== Neurospora crassa NCU00903 (Beta-flanking protein) ==

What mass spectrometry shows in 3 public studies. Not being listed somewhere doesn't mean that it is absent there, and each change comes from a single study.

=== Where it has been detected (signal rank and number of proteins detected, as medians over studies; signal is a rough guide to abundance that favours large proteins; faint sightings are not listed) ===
- cultured cells; rank 920 of 3200 (2 studies, 860 to 970)
- conidia; rank 1100 of 3600 (1 study)
- mycelium; rank 1500 of 3600 (1 study)